**Danio rerio cul4b (Cullin-4B)**

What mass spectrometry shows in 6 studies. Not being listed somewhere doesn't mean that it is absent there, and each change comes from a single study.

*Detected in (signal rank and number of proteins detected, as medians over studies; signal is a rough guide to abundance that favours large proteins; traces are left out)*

  gastrointestinal tract | rank 480 of 1700 (1 study)
  embryo | rank 1000 of 3800 (1 study)
  sperm | rank 1400 of 4700 (1 study)
  PAC2 cells | rank 2600 of 6400 (1 study)
  atrium | rank 2400 of 5300 (1 study)
  larval trunk | rank 2600 of 5700 (1 study)
  ventricle | rank 2500 of 5000 (1 study)